Protein content of mouse cerebrospinal fluid from 7-month-old 5xFAD and wild-type mice (rows 1–360 of 1080)

Cerebrospinal fluid was drawn from the cisterna magna of individual 7-month-old mice with a closed collection method designed to avoid blood contamination. Samples came from both 5xFAD mice, which carry human APP and PSEN1 transgenes with familial Alzheimer's mutations and develop amyloid plaques early, and wild-type controls. Here the two genotypes are considered together to describe what mouse CSF contains.

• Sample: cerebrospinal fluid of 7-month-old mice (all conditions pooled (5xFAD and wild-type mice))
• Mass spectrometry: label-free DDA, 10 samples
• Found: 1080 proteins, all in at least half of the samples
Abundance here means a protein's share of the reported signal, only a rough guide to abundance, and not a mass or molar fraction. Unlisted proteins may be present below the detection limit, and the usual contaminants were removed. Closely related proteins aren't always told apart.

Gene,Protein name,Share (%),Detected in
Alb,Albumin,21,10/10
Ptgds,Prostaglandin-H2 D-isomerase,10,10/10
Cst3,Cystatin-C,7.1,10/10
Apoe,Apolipoprotein E,4.1,10/10
Tf,Serotransferrin,2.8,10/10
Enpp2,Autotaxin,2.2,10/10
Serpina3k,Serine protease inhibitor A3K,1.8,10/10
Clu,Clusterin,1.7,10/10
Ttr,Transthyretin,1.5,10/10
Apoa1,Apolipoprotein A-I,1.5,10/10
Ahsg,Alpha-2-HS-glycoprotein,1.4,10/10
Sparcl1,SPARC-like protein 1,1.3,10/10
Hpx,Hemopexin,1.2,10/10
Chgb,Secretogranin-1,1.1,10/10
Agt,Angiotensinogen,1,10/10
App,Amyloid-beta precursor protein,0.83,10/10
Gc,Vitamin D-binding protein,0.75,10/10
Penk,Proenkephalin-A,0.68,10/10
Chga,Chromogranin-A,0.67,10/10
Sod1,Superoxide dismutase [Cu-Zn],0.64,10/10
Gpr37l1,G-protein coupled receptor 37-like 1,0.63,10/10
Gsn,Gelsolin,0.63,10/10
Serpina1d,Alpha-1-antitrypsin 1-4,0.59,10/10
Golm2,Protein GOLM2,0.56,10/10
Kng1,Kininogen-1,0.52,10/10
Scg3,Secretogranin-3,0.51,10/10
Scg5,Neuroendocrine protein 7B2,0.5,10/10
C4b,Complement C4-B,0.5,10/10
Apod,Apolipoprotein D,0.43,10/10
B2m,Beta-2-microglobulin,0.43,10/10
Serpina1b,Alpha-1-antitrypsin 1-2,0.41,10/10
C3,Complement C3,0.39,10/10
Apoa2,Apolipoprotein A-II,0.39,10/10
Apoa4,Apolipoprotein A-IV,0.38,10/10
Orm1,Alpha-1-acid glycoprotein 1,0.37,10/10
Aplp1,Amyloid beta precursor like protein 1,0.36,10/10
Serping1,Plasma protease C1 inhibitor,0.35,10/10
Pzp,Pregnancy zone protein,0.34,10/10
Hexb,Beta-hexosaminidase subunit beta,0.33,10/10
Scg2,Secretogranin-2,0.33,10/10
Ctsb,Cathepsin B,0.31,10/10
Pcsk1n,ProSAAS,0.3,10/10
Psap,Prosaposin,0.3,10/10
Serpina3m,Serine protease inhibitor A3M,0.28,10/10
Gm2a,Ganglioside GM2 activator,0.28,10/10
Vgf,Neurosecretory protein VGF,0.26,10/10
Ighg2b,Immunoglobulin heavy constant gamma 2B,0.25,10/10
P03987,Ig gamma-3 chain C region,0.25,10/10
Cp,Ceruloplasmin,0.25,10/10
Ncam1,Neural cell adhesion molecule 1,0.25,10/10
Cdh2,Cadherin-2,0.25,10/10
Coch,Cochlin,0.24,10/10
Cfd,Complement factor D,0.24,10/10
Igkc,Immunoglobulin kappa constant,0.23,10/10
Plg,Plasminogen,0.23,10/10
Thy1,Thy-1 membrane glycoprotein,0.23,10/10
Afp,Alpha-fetoprotein,0.21,10/10
Serpina3n,Serine protease inhibitor A3N,0.21,10/10
Serpinc1,Antithrombin-III,0.21,10/10
Serpinf1,Pigment epithelium-derived factor,0.21,10/10
Lyz2,Lysozyme C-2,0.21,10/10
Ly6h,Lymphocyte antigen 6H,0.2,10/10
Ighg2c,Ig gamma-2A chain C region secreted form,0.2,10/10
Cfh,Complement factor H,0.2,10/10
Serpina6,Corticosteroid-binding globulin,0.19,10/10
Mug1,Murinoglobulin-1,0.19,10/10
Igfbp2,Insulin-like growth factor-binding protein 2,0.19,10/10
Dkk3,Dickkopf-related protein 3,0.19,10/10
Ctsd,Cathepsin D,0.19,10/10
Uba52/Rps27a/Ubb/…,Ubiquitin-ribosomal protein eL40 fusion protein,0.19,10/10
Fetub,Fetuin-B,0.18,10/10
Hydin,Hydrocephalus-inducing protein,0.17,10/10
Nell2,Protein kinase C-binding protein NELL2,0.17,10/10
Pik3ip1,Phosphoinositide-3-kinase-interacting protein 1,0.16,10/10
Pkm,Pyruvate kinase PKM,0.16,10/10
Pltp,Phospholipid transfer protein,0.16,10/10
Ctsa,Lysosomal protective protein,0.15,10/10
Rbp4,Retinol-binding protein 4,0.15,10/10
Vstm2a,V-set and transmembrane domain-containing protein 2A,0.15,10/10
Bcan,Brevican core protein,0.14,10/10
Cpe,Carboxypeptidase E,0.14,10/10
A2m,Alpha-2-macroglobulin-P,0.14,10/10
Serpina1c,Alpha-1-antitrypsin 1-3,0.14,9/10
Nptxr,Neuronal pentraxin receptor,0.13,10/10
Nrcam,Neuronal cell adhesion molecule,0.13,10/10
Atp6ap1,V-type proton ATPase subunit S1,0.13,10/10
Ntm,Neurotrimin,0.13,10/10
Cx3cl1,Fractalkine,0.13,10/10
Sparc,SPARC,0.13,10/10
Vtn,Vitronectin,0.13,10/10
Ctsz,Cathepsin Z,0.13,10/10
Serpinf2,Alpha-2-antiplasmin,0.12,10/10
Chl1,Neural cell adhesion molecule L1-like protein,0.12,10/10
Ecrg4,Augurin,0.12,10/10
Nbl1,Neuroblastoma suppressor of tumorigenicity 1,0.12,10/10
Apoh,Beta-2-glycoprotein 1,0.11,10/10
Igf2,Insulin-like growth factor 2,0.11,10/10
Cntn1,Contactin-1,0.11,10/10
Spp1,Osteopontin,0.11,10/10
Ces1c,Carboxylesterase 1C,0.11,10/10
Lsamp,Limbic system-associated membrane protein,0.11,10/10
Cfb,Complement factor B,0.11,10/10
Ighm,Immunoglobulin heavy constant mu,0.11,10/10
Inhca,Inhibitor of carbonic anhydrase,0.1,10/10
Prnp,Major prion protein,0.1,10/10
Aldoa,Fructose-bisphosphate aldolase A,0.1,10/10
Fga,Fibrinogen alpha chain,0.098,10/10
Fn1,Fibronectin,0.098,10/10
Csf1r,Macrophage colony-stimulating factor 1 receptor,0.097,10/10
Mb,Myoglobin,0.095,10/10
Pla2g7,Platelet-activating factor acetylhydrolase,0.095,10/10
Clstn1,Calsyntenin-1,0.094,10/10
Ctsl,Procathepsin L,0.094,10/10
Sod3,Extracellular superoxide dismutase [Cu-Zn],0.09,10/10
Hcrt,Hypocretin neuropeptide precursor,0.09,10/10
Ccn3,CCN family member 3,0.089,10/10
Ptprn2,Receptor-type tyrosine-protein phosphatase N2,0.089,10/10
Fam3c,Protein FAM3C,0.088,10/10
Afm,Afamin,0.086,10/10
Ces1b,Carboxylic ester hydrolase,0.085,10/10
Efemp1,EGF-containing fibulin-like extracellular matrix protein 1,0.083,10/10
Sema7a,Semaphorin-7A,0.08,10/10
Ptprz1,Receptor-type tyrosine-protein phosphatase zeta,0.078,10/10
Ppia,Peptidyl-prolyl cis-trans isomerase A,0.078,10/10
Ctss,Cathepsin S,0.078,10/10
Fbln1,Fibulin-1,0.078,10/10
Pmch,Pro-MCH,0.077,10/10
Cdh13,Cadherin-13,0.073,10/10
Ighg1,"Ig gamma-1 chain C region, membrane-bound form",0.072,10/10
Clstn3,Calsyntenin-3,0.069,10/10
Aplp2,Amyloid beta precursor like protein 2,0.068,10/10
Man2b1,Lysosomal alpha-mannosidase,0.067,10/10
Ly86,Lymphocyte antigen 86,0.067,10/10
Itih2,Inter-alpha-trypsin inhibitor heavy chain H2,0.067,10/10
Pam,Peptidyl-glycine alpha-amidating monooxygenase,0.067,10/10
Cfi,Complement factor I,0.065,10/10
Serpind1,Heparin cofactor 2,0.064,10/10
Sorl1,Sortilin-related receptor,0.063,10/10
B4gat1,"Beta-1,4-glucuronyltransferase 1",0.062,10/10
Sez6l2,Seizure 6-like protein 2,0.062,10/10
Serpini1,Neuroserpin,0.061,10/10
Timp2,Metalloproteinase inhibitor 2,0.059,10/10
Xylt1,Xylosyltransferase 1,0.058,10/10
Ogn,Mimecan,0.057,10/10
Sez6l,Seizure 6-like protein,0.057,10/10
Pebp1,Phosphatidylethanolamine-binding protein 1,0.057,10/10
Selenop,Selenoprotein P,0.056,10/10
Dbi,Acyl-CoA-binding protein,0.056,10/10
Nsg1,Neuronal vesicle trafficking-associated protein 1,0.056,10/10
Nptx1,Neuronal pentraxin-1,0.056,10/10
Nrxn3,Neurexin-3,0.055,10/10
A1bg,Alpha-1B-glycoprotein,0.055,7/10
Igfbp4,Insulin-like growth factor-binding protein 4,0.053,10/10
Ambp,Protein AMBP,0.053,10/10
Ldhb,L-lactate dehydrogenase B chain,0.053,10/10
Omg,Oligodendrocyte-myelin glycoprotein,0.052,10/10
Reln,Reelin,0.051,10/10
Cntn2,Contactin-2,0.05,10/10
Tcn2,Transcobalamin-2,0.049,10/10
Qsox1,Sulfhydryl oxidase 1,0.049,10/10
Cspg5,Chondroitin sulfate proteoglycan 5,0.048,10/10
Nicol1,NELL2-interacting cell ontogeny regulator 1,0.048,10/10
Tpi1,Triosephosphate isomerase,0.048,10/10
Azgp1,Zinc-alpha-2-glycoprotein,0.047,10/10
Lum,Lumican,0.047,10/10
Itm2b,Integral membrane protein 2B,0.047,10/10
Opcml,Opioid binding protein/cell adhesion molecule-like,0.045,10/10
F2,Prothrombin,0.045,10/10
Grn,Progranulin,0.044,10/10
Spock2,Testican-2,0.044,10/10
Gapdh,Glyceraldehyde-3-phosphate dehydrogenase,0.043,10/10
Negr1,Neuronal growth regulator 1,0.043,10/10
Robo1,Roundabout homolog 1,0.042,10/10
Dner,Delta and Notch-like epidermal growth factor-related receptor,0.042,10/10
Bpnt2,"Golgi-resident adenosine 3',5'-bisphosphate 3'-phosphatase",0.042,10/10
Npc2,NPC intracellular cholesterol transporter 2,0.042,10/10
Pglyrp1,Peptidoglycan recognition protein 1,0.042,10/10
Sst,Somatostatin,0.041,10/10
Itih3,Inter-alpha-trypsin inhibitor heavy chain H3,0.04,10/10
Col1a1,Collagen alpha-1(I) chain,0.04,10/10
Lman2,Vesicular integral-membrane protein VIP36,0.039,10/10
Fgg,Fibrinogen gamma chain,0.039,10/10
Tmem132e,Transmembrane protein 132E,0.039,10/10
Extl2,Exostosin-like 2,0.039,10/10
Nrxn1,Neurexin-1,0.039,10/10
Ifnar2,Interferon alpha/beta receptor 2,0.038,10/10
Nucb1,Nucleobindin-1,0.038,10/10
Fstl1,Follistatin-related protein 1,0.038,10/10
Pnoc,Prepronociceptin,0.038,10/10
Eno2,Gamma-enolase,0.037,10/10
Cadm1,Cell adhesion molecule 1,0.037,10/10
Il1rap,Interleukin-1 receptor accessory protein,0.037,10/10
Pianp,PILR alpha-associated neural protein,0.037,10/10
Prrt3,Proline-rich transmembrane protein 3,0.036,10/10
Plxdc2,Plexin domain-containing protein 2,0.036,10/10
C1qb,Complement C1q subcomponent subunit B,0.036,10/10
Ckm,Creatine kinase M-type,0.036,10/10
Lgmn,Legumain,0.035,10/10
Sorcs2,VPS10 domain-containing receptor SorCS2,0.034,9/10
Pvalb,Parvalbumin alpha,0.034,10/10
Ckb,Creatine kinase B-type,0.034,10/10
C1qc,Complement C1q subcomponent subunit C,0.033,10/10
Ywhaz,14-3-3 protein zeta/delta,0.033,10/10
Gpld1,Phosphatidylinositol-glycan-specific phospholipase D,0.033,10/10
Crtac1,Cartilage acidic protein 1,0.033,10/10
Eno1,Alpha-enolase,0.033,10/10
D430041D05Rik,RIKEN cDNA D430041D05 gene,0.032,10/10
Lbp,Lipopolysaccharide-binding protein,0.032,10/10
Ggh,Gamma-glutamyl hydrolase,0.032,10/10
Metrn,Meteorin,0.032,10/10
Basp1,Brain acid soluble protein 1,0.031,10/10
Nppc,C-type natriuretic peptide,0.031,10/10
Dag1,Dystroglycan 1,0.03,10/10
Spon1,Spondin-1,0.03,10/10
Neo1,Neogenin,0.03,10/10
Adgrb1,Adhesion G protein-coupled receptor B1,0.03,9/10
Gpx3,Glutathione peroxidase 3,0.029,10/10
Rnaset2b/Rnaset2a,Ribonuclease T2-B,0.029,10/10
Epha4,Ephrin type-A receptor 4,0.029,10/10
Lcat,Phosphatidylcholine-sterol acyltransferase,0.029,10/10
Nptn,Neuroplastin,0.028,10/10
Man1a1,"Mannosyl-oligosaccharide 1,2-alpha-mannosidase IA",0.028,10/10
Minpp1,Multiple inositol polyphosphate phosphatase 1,0.028,10/10
Clec3b,Tetranectin,0.027,10/10
Klkb1,Plasma kallikrein,0.027,10/10
Lrg1,Leucine-rich HEV glycoprotein,0.027,10/10
Gpc1,Glypican-1,0.027,10/10
Efnb3,Ephrin-B3,0.027,10/10
Iglc2/Iglc3,Ig lambda-2 chain C region,0.027,10/10
Pcsk2,Neuroendocrine convertase 2,0.027,10/10
Cpq,Carboxypeptidase Q,0.027,10/10
Adamts1,A disintegrin and metalloproteinase with thrombospondin motifs 1,0.026,10/10
Wfdc2,WAP four-disulfide core domain protein 2,0.026,10/10
Shisa6,Protein shisa-6,0.026,10/10
Cpn2,Carboxypeptidase N subunit 2,0.026,10/10
Pgam1,Phosphoglycerate mutase 1,0.026,10/10
Fgb,Fibrinogen beta chain,0.026,10/10
Mdh1,"Malate dehydrogenase, cytoplasmic",0.026,10/10
Igfbp3,Insulin-like growth factor-binding protein 3,0.026,10/10
Slc16a7,Monocarboxylate transporter 2,0.026,10/10
Igfbp6,Insulin-like growth factor-binding protein 6,0.026,10/10
Cacna2d1,Voltage-dependent calcium channel subunit alpha-2/delta-1,0.026,10/10
Ctla2a,Protein CTLA-2-alpha,0.026,10/10
Lynx1,Ly-6/neurotoxin-like protein 1,0.025,10/10
Spock1,Testican-1,0.025,10/10
Lrrc4b,Leucine-rich repeat-containing protein 4B,0.025,10/10
Ighv4-1,Immunoglobulin heavy variable 4-1,0.025,8/10
Igfbp7,Insulin-like growth factor-binding protein 7,0.025,10/10
Nrxn2,Neurexin-2,0.024,10/10
Scube1,"Signal peptide, CUB and EGF-like domain-containing protein 1",0.024,10/10
Cgref1,Cell growth regulator with EF hand domain protein 1,0.024,10/10
C2,Complement C2,0.024,10/10
F12,Coagulation factor XII,0.023,10/10
Agrn,Agrin,0.023,10/10
Lgals1,Galectin-1,0.023,10/10
Cd99l2,CD99 antigen-like protein 2,0.023,10/10
Itih5,Inter-alpha-trypsin inhibitor heavy chain H5,0.023,10/10
Txn,Thioredoxin,0.023,10/10
Ctbs,Di-N-acetylchitobiase,0.022,10/10
Ids,Iduronate 2-sulfatase,0.022,10/10
Acta1/Actc1/Acta2/…,"Actin, alpha skeletal muscle",0.022,10/10
Hspg2,Basement membrane-specific heparan sulfate proteoglycan core protein,0.022,10/10
Lgals3bp,Galectin-3-binding protein,0.022,10/10
Calca,Calcitonin,0.022,10/10
Slitrk1,SLIT and NTRK-like protein 1,0.022,10/10
Fam20c,Extracellular serine/threonine protein kinase FAM20C,0.021,10/10
Myoc,Myocilin,0.021,10/10
Lfng,"Beta-1,3-N-acetylglucosaminyltransferase lunatic fringe",0.021,10/10
Prdx6,Peroxiredoxin-6,0.021,10/10
Cd14,Monocyte differentiation antigen CD14,0.021,10/10
Inafm2,InaF motif containing 2,0.021,10/10
Cd59a,CD59A glycoprotein,0.021,10/10
Col1a2,Collagen alpha-2(I) chain,0.021,10/10
Sirpa,Tyrosine-protein phosphatase non-receptor type substrate 1,0.021,10/10
Pon1,Serum paraoxonase/arylesterase 1,0.021,10/10
Itih1,Inter-alpha-trypsin inhibitor heavy chain H1,0.021,10/10
Hexa,Beta-hexosaminidase subunit alpha,0.021,10/10
Nfasc,Neurofascin,0.021,10/10
Cadm3,Cell adhesion molecule 3,0.021,10/10
C5,Complement C5,0.02,10/10
Tgfbi,Transforming growth factor-beta-induced protein ig-h3,0.02,10/10
Tmsb10/Tmsb4x,Thymosin beta-10,0.02,10/10
Btd,Biotinidase,0.02,10/10
Pld3,5'-3' exonuclease PLD3,0.02,10/10
Hrg,Histidine-rich glycoprotein,0.02,10/10
Ncan,Neurocan core protein,0.02,10/10
Sdf4,45 kDa calcium-binding protein,0.02,10/10
Ldha,L-lactate dehydrogenase A chain,0.02,10/10
Gpr37,Prosaposin receptor GPR37,0.019,10/10
C8b,Complement component C8 beta chain,0.019,10/10
Ighv6-6,Immunoglobulin heavy variable 6-6,0.019,9/10
Chi3l1,Chitinase-3-like protein 1,0.019,10/10
Calr,Calreticulin,0.019,10/10
Adamts3,ADAM metallopeptidase with thrombospondin type 1 motif 3,0.019,10/10
Vip,VIP peptides,0.019,10/10
Celsr2,Cadherin EGF LAG seven-pass G-type receptor 2,0.019,10/10
Prdx2,Peroxiredoxin-2,0.019,10/10
Tnfrsf21,Tumor necrosis factor receptor superfamily member 21,0.019,10/10
Ywhag,14-3-3 protein gamma,0.019,10/10
Gstm1,Glutathione S-transferase Mu 1,0.019,10/10
Igha,Ig alpha chain C region,0.019,10/10
Ncam2,Neural cell adhesion molecule 2,0.019,10/10
Cadm4,Cell adhesion molecule 4,0.019,10/10
Arsb,Arylsulfatase B,0.019,10/10
Kng2,HMW kininogen-II,0.018,10/10
Ache,Acetylcholinesterase,0.018,10/10
Npy,Pro-neuropeptide Y,0.018,10/10
Sez6,Seizure protein 6,0.018,10/10
Ywhae,14-3-3 protein epsilon,0.018,10/10
Mmp2,72 kDa type IV collagenase,0.018,10/10
Luzp2,Leucine zipper protein 2,0.018,10/10
Fabp4,"Fatty acid-binding protein, adipocyte",0.018,10/10
F5,Coagulation factor V,0.018,10/10
Relt,Tumor necrosis factor receptor superfamily member 19L,0.017,10/10
Klk6,Kallikrein related-peptidase 6,0.017,10/10
Npdc1,Neural proliferation differentiation and control protein 1,0.017,10/10
Fbln5,Fibulin-5,0.017,10/10
Cpb2,Carboxypeptidase B2,0.017,10/10
Apoc3,Apolipoprotein C-III,0.017,10/10
Trh,Pro-thyrotropin-releasing hormone,0.017,10/10
Got1,"Aspartate aminotransferase, cytoplasmic",0.017,10/10
Heg1,Protein HEG homolog 1,0.017,10/10
Cd44,CD44 antigen,0.017,10/10
C9,Complement component C9,0.017,10/10
Cfp,Properdin,0.017,10/10
Arsa,Arylsulfatase A,0.017,10/10
Islr,Immunoglobulin superfamily containing leucine-rich repeat protein,0.017,10/10
Pcolce,Procollagen C-endopeptidase enhancer 1,0.017,10/10
Gfra2,GDNF family receptor alpha-2,0.017,10/10
P01728,Immunoglobulin lambda variable 2,0.016,10/10
C8g,Complement component C8 gamma chain,0.016,10/10
Ace,Angiotensin-converting enzyme,0.016,10/10
Lamp1,Lysosome-associated membrane glycoprotein 1,0.016,10/10
Tmem132a,Transmembrane protein 132A,0.016,10/10
Hgfac,Hepatocyte growth factor activator serine protease,0.016,10/10
Vim,Vimentin,0.016,10/10
Mt1,Metallothionein-1,0.016,10/10
Fgfr1,Fibroblast growth factor receptor 1,0.016,10/10
Itih4,"Inter alpha-trypsin inhibitor, heavy chain 4",0.015,10/10
Arhgdia,Rho GDP-dissociation inhibitor 1,0.015,10/10
Olfm1,Noelin,0.015,10/10
Lifr,Leukemia inhibitory factor receptor,0.015,10/10
C1qa,Complement C1q subcomponent subunit A,0.015,10/10
Nxph1/Nxph2,Neurexophilin-1,0.015,10/10
Pgam2,Phosphoglycerate mutase 2,0.015,10/10
Ecm1,Extracellular matrix protein 1,0.015,10/10
Ly6c1/Ly6c2,Lymphocyte antigen 6C1,0.015,8/10
Nrn1,Neuritin,0.015,10/10
Galnt16,Polypeptide N-acetylgalactosaminyltransferase 16,0.015,10/10
Ca2,Carbonic anhydrase 2,0.015,10/10
Ttn,Titin,0.015,10/10
Pfn1,Profilin-1,0.015,10/10
Spock3,Testican-3,0.014,10/10
Rnase4,Ribonuclease 4,0.014,10/10
Cxcl16,C-X-C motif chemokine 16,0.014,10/10
Megf10,Multiple epidermal growth factor-like domains protein 10,0.014,10/10
P18528,Ig heavy chain V region 6.96,0.014,10/10
Sh3bgrl3,SH3 domain-binding glutamic acid-rich-like protein 3,0.014,10/10
Cant1,Soluble calcium-activated nucleotidase 1,0.014,10/10
Cpn1,Carboxypeptidase N catalytic chain,0.014,10/10

Alongside plasma-derived proteins such as albumin, transferrin and apolipoprotein A-I, the most abundant entries include brain- and choroid plexus-derived proteins typical of CSF, including prostaglandin D synthase (beta-trace), cystatin C, apolipoprotein E and transthyretin. Many neuronal secretory-granule proteins also rank high, including chromogranins A and B, secretogranins, VGF and proenkephalin, reflecting release from neurons into the fluid. Values are each protein's share of the total protein signal, not absolute amounts. Because transgenic and wild-type animals are combined, proteins that rise with amyloid pathology may be ranked higher than in normal mouse CSF.